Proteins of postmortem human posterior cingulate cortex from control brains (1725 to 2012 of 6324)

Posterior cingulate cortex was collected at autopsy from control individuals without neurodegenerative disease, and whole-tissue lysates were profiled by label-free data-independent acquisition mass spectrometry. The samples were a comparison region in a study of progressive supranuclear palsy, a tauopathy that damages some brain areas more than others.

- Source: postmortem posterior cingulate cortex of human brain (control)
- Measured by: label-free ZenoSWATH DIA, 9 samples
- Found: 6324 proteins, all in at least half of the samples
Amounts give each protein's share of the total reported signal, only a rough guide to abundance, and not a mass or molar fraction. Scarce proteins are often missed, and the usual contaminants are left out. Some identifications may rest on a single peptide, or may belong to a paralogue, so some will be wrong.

| gene | protein | share (ppm) | seen in |
| --- | --- | --- | --- |
| GLRX3 | Glutaredoxin-3 | 75 | 9/9 |
| SRGAP3 | SLIT-ROBO Rho GTPase-activating protein 3 | 75 | 9/9 |
| CAMK4 | Calcium/calmodulin-dependent protein kinase type IV | 75 | 9/9 |
| SRSF2 | Serine/arginine-rich splicing factor 2 | 75 | 9/9 |
| ERC2 | ERC protein 2 | 75 | 9/9 |
| PSMD1 | 26S proteasome non-ATPase regulatory subunit 1 | 75 | 9/9 |
| ALDH3A2 | Aldehyde dehydrogenase family 3 member A2 | 75 | 9/9 |
| ASPA | Aspartoacylase | 75 | 9/9 |
| GPR37 | Prosaposin receptor GPR37 | 75 | 9/9 |
| RPS27 | Small ribosomal subunit protein eS27 | 75 | 9/9 |
| SHPK | Sedoheptulokinase | 75 | 9/9 |
| NCSTN | Nicastrin | 74 | 9/9 |
| INPP4A | Inositol polyphosphate-4-phosphatase type I A | 74 | 9/9 |
| PRKAG1 | 5'-AMP-activated protein kinase subunit gamma-1 | 74 | 9/9 |
| STOML2 | Stomatin-like protein 2, mitochondrial | 74 | 9/9 |
| EIF4G1 | Eukaryotic translation initiation factor 4 gamma 1 | 74 | 9/9 |
| PICALM | Phosphatidylinositol-binding clathrin assembly protein | 74 | 9/9 |
| BCAT1 | Branched-chain-amino-acid aminotransferase, cytosolic | 74 | 9/9 |
| MTMR2 | Phosphatidylinositol-3,5-bisphosphate 3-phosphatase MTMR2 | 74 | 9/9 |
| SKIC8 | Superkiller complex protein 8 | 74 | 9/9 |
| ESYT2 | Extended synaptotagmin-2 | 74 | 9/9 |
| STXBP5 | Syntaxin-binding protein 5 | 74 | 9/9 |
| UBA3 | NEDD8-activating enzyme E1 catalytic subunit | 74 | 9/9 |
| MPST | 3-mercaptopyruvate sulfurtransferase | 74 | 9/9 |
| XPNPEP1 | Xaa-Pro aminopeptidase 1 | 74 | 9/9 |
| TRIM28 | Transcription intermediary factor 1-beta | 74 | 9/9 |
| EIF3B | Eukaryotic translation initiation factor 3 subunit B | 74 | 9/9 |
| ARF6 | ADP-ribosylation factor 6 | 73 | 9/9 |
| NDUFA3 | NADH dehydrogenase [ubiquinone] 1 alpha subcomplex subunit 3 | 73 | 9/9 |
| HDLBP | Vigilin | 73 | 9/9 |
| MAN2C1 | Alpha-mannosidase 2C1 | 73 | 9/9 |
| NCK1 | SH2/SH3 adapter protein NCK1 | 73 | 9/9 |
| MBLAC2 | Acyl-coenzyme A thioesterase MBLAC2 | 73 | 9/9 |
| IARS1 | Isoleucine--tRNA ligase, cytoplasmic | 73 | 9/9 |
| NOP56 | Nucleolar protein 56 | 73 | 9/9 |
| AGPAT3 | 1-acyl-sn-glycerol-3-phosphate acyltransferase gamma | 73 | 9/9 |
| RAP1GAP2 | Rap1 GTPase-activating protein 2 | 73 | 9/9 |
| CBS | Cystathionine beta-synthase | 73 | 9/9 |
| COASY | Bifunctional coenzyme A synthase | 73 | 9/9 |
| DCTN6 | Dynactin subunit 6 | 73 | 9/9 |
| RAB3D | Ras-related protein Rab-3D | 73 | 9/9 |
| GCA | Grancalcin | 73 | 9/9 |
| IQSEC2 | IQ motif and SEC7 domain-containing protein 2 | 72 | 9/9 |
| MT-ND4 | NADH-ubiquinone oxidoreductase chain 4 | 72 | 9/9 |
| NID2 | Nidogen-2 | 72 | 9/9 |
| GGA3 | ADP-ribosylation factor-binding protein GGA3 | 72 | 9/9 |
| EXOC4 | Exocyst complex component 4 | 72 | 9/9 |
| GRM2 | Metabotropic glutamate receptor 2 | 72 | 9/9 |
| IMPDH2 | Inosine-5'-monophosphate dehydrogenase 2 | 72 | 9/9 |
| CPNE3 | Copine-3 | 72 | 9/9 |
| ABHD16A | Phosphatidylserine lipase ABHD16A | 72 | 9/9 |
| DESI1 | Desumoylating isopeptidase 1 | 72 | 8/9 |
| RAD23A | UV excision repair protein RAD23 homolog A | 72 | 9/9 |
| KPNA3 | Importin subunit alpha-4 | 72 | 9/9 |
| ARCN1 | Coatomer subunit delta | 72 | 9/9 |
| PAK3 | Serine/threonine-protein kinase PAK 3 | 72 | 9/9 |
| CDH24 | Cadherin-24 | 72 | 9/9 |
| GCLM | Glutamate--cysteine ligase regulatory subunit | 72 | 9/9 |
| TMEM33 | Transmembrane protein 33 | 72 | 9/9 |
| ATP5MK | ATP synthase F(0) complex subunit k, mitochondrial | 72 | 9/9 |
| IGLON5 | IgLON family member 5 | 72 | 9/9 |
| TXNRD2 | Thioredoxin reductase 2, mitochondrial | 72 | 9/9 |
| ITPR1 | Inositol 1,4,5-trisphosphate-gated calcium channel ITPR1 | 71 | 9/9 |
| PICK1 | PRKCA-binding protein | 71 | 9/9 |
| LZTFL1 | Leucine zipper transcription factor-like protein 1 | 71 | 9/9 |
| EIF3D | Eukaryotic translation initiation factor 3 subunit D | 71 | 9/9 |
| PFKFB2 | 6-phosphofructo-2-kinase/fructose-2,6-bisphosphatase 2 | 71 | 9/9 |
| COX5A | Cytochrome c oxidase subunit 5A, mitochondrial | 71 | 9/9 |
| VPS53 | Vacuolar protein sorting-associated protein 53 homolog | 71 | 9/9 |
| EMD | Emerin | 71 | 9/9 |
| RGS7BP | Regulator of G-protein signaling 7-binding protein | 71 | 9/9 |
| TBK1 | Serine/threonine-protein kinase TBK1 | 71 | 9/9 |
| ADAM10 | Disintegrin and metalloproteinase domain-containing protein 10 | 71 | 9/9 |
| EIF3C | Eukaryotic translation initiation factor 3 subunit C | 71 | 9/9 |
| PAM | Peptidyl-glycine alpha-amidating monooxygenase | 71 | 9/9 |
| SDCBP | Syntenin-1 | 71 | 9/9 |
| EIF6 | Eukaryotic translation initiation factor 6 | 71 | 9/9 |
| CTNND1 | Catenin delta-1 | 70 | 9/9 |
| THEM6 | Protein THEM6 | 70 | 9/9 |
| DLG3 | Disks large homolog 3 | 70 | 9/9 |
| HLA-A | HLA class I histocompatibility antigen, A alpha chain | 70 | 9/9 |
| AVL9 | Late secretory pathway protein AVL9 homolog | 70 | 9/9 |
| POR | NADPH--cytochrome P450 reductase | 70 | 9/9 |
| HERC1 | Probable E3 ubiquitin-protein ligase HERC1 | 70 | 9/9 |
| DBN1 | Drebrin | 70 | 9/9 |
| IGKV3-20 | Immunoglobulin kappa variable 3-20 | 70 | 8/9 |
| ACSS1 | Acetyl-coenzyme A synthetase 2-like, mitochondrial | 70 | 9/9 |
| APBA2 | Amyloid-beta A4 precursor protein-binding family A member 2 | 70 | 9/9 |
| RUVBL2 | RuvB-like 2 | 70 | 9/9 |
| PGM2 | Phosphopentomutase | 70 | 9/9 |
| SHMT2 | Serine hydroxymethyltransferase, mitochondrial | 70 | 9/9 |
| NHERF1 | Na(+)/H(+) exchange regulatory cofactor NHE-RF1 | 70 | 9/9 |
| SNU13 | NHP2-like protein 1 | 69 | 9/9 |
| NOVA1 | RNA-binding protein Nova-1 | 69 | 9/9 |
| FLNC | Filamin-C | 69 | 9/9 |
| PPIF | Peptidyl-prolyl cis-trans isomerase F, mitochondrial | 69 | 9/9 |
| MLEC | Malectin | 69 | 9/9 |
| LARP1 | La-related protein 1 | 69 | 9/9 |
| ACADSB | Short/branched chain specific acyl-CoA dehydrogenase, mitochondrial | 69 | 9/9 |
| ARHGAP35 | Rho GTPase-activating protein 35 | 69 | 9/9 |
| SEC23A | Protein transport protein Sec23A | 69 | 9/9 |
| ARL2 | ADP-ribosylation factor-like protein 2 | 69 | 9/9 |
| AGAP2 | Arf-GAP with GTPase, ANK repeat and PH domain-containing protein 2 | 69 | 9/9 |
| SORBS1 | Sorbin and SH3 domain-containing protein 1 | 69 | 9/9 |
| MCU | Calcium uniporter protein, mitochondrial | 69 | 9/9 |
| ETFDH | Electron transfer flavoprotein-ubiquinone oxidoreductase, mitochondrial | 69 | 9/9 |
| LINGO1 | Leucine-rich repeat and immunoglobulin-like domain-containing nogo receptor-interacting protein 1 | 69 | 9/9 |
| ADGRL1 | Adhesion G protein-coupled receptor L1 | 69 | 9/9 |
| PBXIP1 | Pre-B-cell leukemia transcription factor-interacting protein 1 | 69 | 9/9 |
| CD82 | CD82 antigen | 68 | 9/9 |
| RASAL1 | RasGAP-activating-like protein 1 | 68 | 9/9 |
| ADISSP | Adipose-secreted signaling protein | 68 | 9/9 |
| FSD1L | FSD1-like protein | 68 | 9/9 |
| SIRT5 | NAD-dependent protein deacylase sirtuin-5, mitochondrial | 68 | 9/9 |
| CARNS1 | Carnosine synthase 1 | 68 | 9/9 |
| TWF1 | Twinfilin-1 | 68 | 9/9 |
| RAB9A | Ras-related protein Rab-9A | 68 | 9/9 |
| PDPK1 | 3-phosphoinositide-dependent protein kinase 1 | 68 | 9/9 |
| ITGB1 | Integrin beta-1 | 68 | 9/9 |
| KIF3A | Kinesin-like protein KIF3A | 68 | 9/9 |
| CKAP5 | Cytoskeleton-associated protein 5 | 68 | 9/9 |
| MAP6 | Microtubule-associated protein 6 | 68 | 9/9 |
| EIF3L | Eukaryotic translation initiation factor 3 subunit L | 68 | 9/9 |
| EIF4B | Eukaryotic translation initiation factor 4B | 68 | 9/9 |
| HUWE1 | E3 ubiquitin-protein ligase HUWE1 | 68 | 9/9 |
| RUVBL1 | RuvB-like 1 | 67 | 9/9 |
| CYRIA | CYFIP-related Rac1 interactor A | 67 | 9/9 |
| LARS1 | Leucine--tRNA ligase, cytoplasmic | 67 | 9/9 |
| BSDC1 | BSD domain-containing protein 1 | 67 | 9/9 |
| CLVS2 | Clavesin-2 | 67 | 9/9 |
| APBA1 | Amyloid-beta A4 precursor protein-binding family A member 1 | 67 | 9/9 |
| MFF | Mitochondrial fission factor | 67 | 9/9 |
| ACAN | Aggrecan core protein | 67 | 9/9 |
| FKBP2 | Peptidyl-prolyl cis-trans isomerase FKBP2 | 67 | 9/9 |
| TRAPPC4 | Trafficking protein particle complex subunit 4 | 67 | 9/9 |
| PPID | Peptidyl-prolyl cis-trans isomerase D | 67 | 9/9 |
| RELCH | RAB11-binding protein RELCH | 67 | 9/9 |
| ERO1A | ERO1-like protein alpha | 67 | 9/9 |
| ABCF1 | ATP-binding cassette sub-family F member 1 | 67 | 9/9 |
| PAM16 | Mitochondrial import inner membrane translocase subunit TIM16 | 67 | 9/9 |
| GSTZ1 | Maleylacetoacetate isomerase | 67 | 9/9 |
| UBE2L3 | Ubiquitin-conjugating enzyme E2 L3 | 66 | 9/9 |
| CLIC1 | Chloride intracellular channel protein 1 | 66 | 9/9 |
| OSBPL1A | Oxysterol-binding protein-related protein 1 | 66 | 9/9 |
| TBCD | Tubulin-specific chaperone D | 66 | 9/9 |
| PSMD7 | 26S proteasome non-ATPase regulatory subunit 7 | 66 | 9/9 |
| SLK | STE20-like serine/threonine-protein kinase | 66 | 9/9 |
| ARHGAP44 | Rho GTPase-activating protein 44 | 66 | 9/9 |
| PSMD5 | 26S proteasome non-ATPase regulatory subunit 5 | 66 | 9/9 |
| API5 | Apoptosis inhibitor 5 | 66 | 9/9 |
| CD151 | CD151 antigen | 66 | 9/9 |
| SYAP1 | Synapse-associated protein 1 | 66 | 9/9 |
| WDR77 | Methylosome protein WDR77 | 66 | 9/9 |
| LGI3 | Leucine-rich repeat LGI family member 3 | 66 | 9/9 |
| PPP1R21 | Protein phosphatase 1 regulatory subunit 21 | 66 | 9/9 |
| MTUS2 | Microtubule-associated tumor suppressor candidate 2 | 66 | 9/9 |
| ATG4B | Cysteine protease ATG4B | 66 | 9/9 |
| SLC16A1 | Monocarboxylate transporter 1 | 66 | 9/9 |
| STXBP5L | Syntaxin-binding protein 5-like | 65 | 9/9 |
| HNRNPH2 | Heterogeneous nuclear ribonucleoprotein H2 | 65 | 9/9 |
| STK38L | Serine/threonine-protein kinase 38-like | 65 | 9/9 |
| EXOC2 | Exocyst complex component 2 | 65 | 9/9 |
| SRSF6 | Serine/arginine-rich splicing factor 6 | 65 | 9/9 |
| TPP2 | Tripeptidyl-peptidase 2 | 65 | 9/9 |
| CHMP2A | Charged multivesicular body protein 2a | 65 | 9/9 |
| SLC25A23 | Mitochondrial adenyl nucleotide antiporter SLC25A23 | 65 | 9/9 |
| RUSF1 | RUS family member 1 | 65 | 9/9 |
| FBXL16 | F-box/LRR-repeat protein 16 | 65 | 9/9 |
| CRACDL | CRACD-like protein | 65 | 9/9 |
| CHMP1A | Charged multivesicular body protein 1a | 65 | 9/9 |
| CIT | Citron Rho-interacting kinase | 65 | 9/9 |
| SERPINE2 | Glia-derived nexin | 65 | 9/9 |
| CIAPIN1 | Anamorsin | 65 | 9/9 |
| COPS5 | COP9 signalosome complex subunit 5 | 65 | 9/9 |
| CHDH | Choline dehydrogenase, mitochondrial | 65 | 9/9 |
| ACAD9 | Complex I assembly factor ACAD9, mitochondrial | 64 | 9/9 |
| ATG3 | Ubiquitin-like-conjugating enzyme ATG3 | 64 | 9/9 |
| WDR48 | WD repeat-containing protein 48 | 64 | 9/9 |
| DNAJC19 | Mitochondrial import inner membrane translocase subunit TIM14 | 64 | 9/9 |
| EXOC3 | Exocyst complex component 3 | 64 | 9/9 |
| CLCN2 | Chloride channel protein 2 | 64 | 9/9 |
| EXOC1 | Exocyst complex component 1 | 64 | 9/9 |
| EIF4A3 | Eukaryotic initiation factor 4A-III | 64 | 9/9 |
| LACTB | Serine beta-lactamase-like protein LACTB, mitochondrial | 64 | 9/9 |
| NUDT5 | ADP-sugar pyrophosphatase | 64 | 9/9 |
| KSR2 | Kinase suppressor of Ras 2 | 64 | 9/9 |
| PLCG1 | 1-phosphatidylinositol 4,5-bisphosphate phosphodiesterase gamma-1 | 64 | 9/9 |
| CHID1 | Chitinase domain-containing protein 1 | 64 | 9/9 |
| UBA6 | Ubiquitin-like modifier-activating enzyme 6 | 64 | 9/9 |
| MMAB | Corrinoid adenosyltransferase MMAB | 64 | 9/9 |
| TUBG1 | Tubulin gamma-1 chain | 64 | 9/9 |
| UFL1 | E3 UFM1-protein ligase 1 | 64 | 9/9 |
| MCCC1 | Methylcrotonoyl-CoA carboxylase subunit alpha, mitochondrial | 64 | 9/9 |
| GK | Glycerol kinase | 64 | 9/9 |
| GDPD1 | Lysophospholipase D GDPD1 | 63 | 9/9 |
| GPT | Alanine aminotransferase 1 | 63 | 9/9 |
| TBC1D10B | TBC1 domain family member 10B | 63 | 9/9 |
| RSU1 | Ras suppressor protein 1 | 63 | 9/9 |
| ACTR1B | Beta-centractin | 63 | 9/9 |
| RBBP4 | Histone-binding protein RBBP4 | 63 | 9/9 |
| FAM241B | Protein FAM241B | 63 | 9/9 |
| RAP1B | Ras-related protein Rap-1b | 63 | 9/9 |
| SLC25A46 | Mitochondrial outer membrane protein SLC25A46 | 63 | 9/9 |
| FAM98B | Protein FAM98B | 63 | 9/9 |
| AK2 | Adenylate kinase 2, mitochondrial | 63 | 9/9 |
| PPIL3 | Peptidyl-prolyl cis-trans isomerase-like 3 | 63 | 9/9 |
| HBG1 | Hemoglobin subunit gamma-1 | 63 | 9/9 |
| MVD | Diphosphomevalonate decarboxylase | 63 | 9/9 |
| RABEP1 | Rab GTPase-binding effector protein 1 | 63 | 9/9 |
| OPTN | Optineurin | 63 | 9/9 |
| MYH11 | Myosin-11 | 63 | 9/9 |
| RO60 | RNA-binding protein RO60 | 63 | 9/9 |
| SYNE1 | Nesprin-1 | 63 | 9/9 |
| ADSS2 | Adenylosuccinate synthetase isozyme 2 | 62 | 9/9 |
| STMN1 | Stathmin | 62 | 9/9 |
| ELAVL2 | ELAV-like protein 2 | 62 | 9/9 |
| DYNLT3 | Dynein light chain Tctex-type 3 | 62 | 9/9 |
| PURB | Transcriptional regulator protein Pur-beta | 62 | 9/9 |
| LAMA5 | Laminin subunit alpha-5 | 62 | 9/9 |
| PCLO | Protein piccolo | 62 | 9/9 |
| TUBB1 | Tubulin beta-1 chain | 62 | 9/9 |
| RNF31 | E3 ubiquitin-protein ligase RNF31 | 62 | 9/9 |
| PSIP1 | PC4 and SFRS1-interacting protein | 62 | 9/9 |
| SCAMP4 | Secretory carrier-associated membrane protein 4 | 62 | 9/9 |
| CMTM5 | CKLF-like MARVEL transmembrane domain-containing protein 5 | 62 | 9/9 |
| RRAGA | Ras-related GTP-binding protein A | 62 | 9/9 |
| CRBN | Protein cereblon | 62 | 9/9 |
| DIP2B | Disco-interacting protein 2 homolog B | 62 | 9/9 |
| ARMC1 | Armadillo repeat-containing protein 1 | 62 | 9/9 |
| WASL | Actin nucleation-promoting factor WASL | 62 | 9/9 |
| DKK3 | Dickkopf-related protein 3 | 62 | 9/9 |
| CISD2 | CDGSH iron-sulfur domain-containing protein 2 | 62 | 9/9 |
| PMPCB | Mitochondrial-processing peptidase subunit beta | 61 | 9/9 |
| SNRNP40 | U5 small nuclear ribonucleoprotein 40 kDa protein | 61 | 9/9 |
| VAC14 | Protein VAC14 homolog | 61 | 9/9 |
| MTSS2 | Protein MTSS 2 | 61 | 9/9 |
| SAR1B | Small COPII coat GTPase SAR1B | 61 | 9/9 |
| TUSC2 | Tumor suppressor candidate 2 | 61 | 9/9 |
| G3BP2 | Ras GTPase-activating protein-binding protein 2 | 61 | 9/9 |
| FAM169A | Soluble lamin-associated protein of 75 kDa | 61 | 9/9 |
| NDUFB1 | NADH dehydrogenase [ubiquinone] 1 beta subcomplex subunit 1 | 61 | 9/9 |
| WNK1 | Serine/threonine-protein kinase WNK1 | 61 | 9/9 |
| TMEM150C | Transmembrane protein 150C | 61 | 9/9 |
| PRKAA2 | 5'-AMP-activated protein kinase catalytic subunit alpha-2 | 61 | 9/9 |
| C1QC | Complement C1q subcomponent subunit C | 61 | 9/9 |
| TMEM205 | Transmembrane protein 205 | 61 | 9/9 |
| VPS33B | Vacuolar protein sorting-associated protein 33B | 61 | 9/9 |
| RAPGEF4 | Rap guanine nucleotide exchange factor 4 | 61 | 9/9 |
| LAMA2 | Laminin subunit alpha-2 | 61 | 9/9 |
| DAG1 | Dystroglycan 1 | 61 | 9/9 |
| SPR | Sepiapterin reductase | 61 | 9/9 |
| DDX5 | Probable ATP-dependent RNA helicase DDX5 | 61 | 9/9 |
| GPNMB | Transmembrane glycoprotein NMB | 61 | 9/9 |
| ILVBL | 2-hydroxyacyl-CoA lyase 2 | 61 | 9/9 |
| WBP11 | WW domain-binding protein 11 | 61 | 9/9 |
| MBNL2/MBNL1 | Muscleblind-like protein 2 | 61 | 9/9 |
| MFSD4A | Major facilitator superfamily domain-containing protein 4A | 61 | 9/9 |
| SRP14 | Signal recognition particle 14 kDa protein | 60 | 9/9 |
| FKBP8 | Peptidyl-prolyl cis-trans isomerase FKBP8 | 60 | 9/9 |
| HCFC1 | Host cell factor 1 | 60 | 9/9 |
| LRSAM1 | E3 ubiquitin-protein ligase LRSAM1 | 60 | 9/9 |
| ASAP1 | Arf-GAP with SH3 domain, ANK repeat and PH domain-containing protein 1 | 60 | 9/9 |
| CSNK2A2 | Casein kinase II subunit alpha' | 60 | 9/9 |
| UNC13A | Protein unc-13 homolog A | 60 | 9/9 |
| CZIB | CXXC motif containing zinc binding protein | 60 | 9/9 |
| CPNE2 | Copine-2 | 60 | 9/9 |
| PITPNB | Phosphatidylinositol transfer protein beta isoform | 60 | 9/9 |
| TANC2 | Protein TANC2 | 60 | 9/9 |
| TNS1 | Tensin-1 | 60 | 9/9 |
| STK32C | Serine/threonine-protein kinase 32C | 60 | 9/9 |
| ACP1 | Low molecular weight phosphotyrosine protein phosphatase | 60 | 9/9 |
| SEC13 | Protein SEC13 homolog | 60 | 9/9 |
| CYBRD1 | Plasma membrane ascorbate-dependent reductase CYBRD1 | 60 | 9/9 |
| COPB1 | Coatomer subunit beta | 60 | 9/9 |
| GGT5 | Glutathione hydrolase 5 proenzyme | 60 | 9/9 |
| SNX30 | Sorting nexin-30 | 60 | 9/9 |
| CDH5 | Cadherin-5 | 60 | 9/9 |
| DPP3 | Dipeptidyl peptidase 3 | 60 | 9/9 |
| VCPIP1 | Deubiquitinating protein VCPIP1 | 60 | 9/9 |
| NPLOC4 | Nuclear protein localization protein 4 homolog | 60 | 9/9 |
| MXRA7 | Matrix-remodeling-associated protein 7 | 60 | 9/9 |
| RPL27 | Large ribosomal subunit protein eL27 | 59 | 9/9 |
| TNPO3 | Transportin-3 | 59 | 9/9 |
| CEP170B | Centrosomal protein of 170 kDa protein B | 59 | 9/9 |
| RAB33B | Ras-related protein Rab-33B | 59 | 9/9 |
| EIF3A | Eukaryotic translation initiation factor 3 subunit A | 59 | 9/9 |
| TIAL1 | Nucleolysin TIAR | 59 | 9/9 |
| FAH | Fumarylacetoacetase | 59 | 9/9 |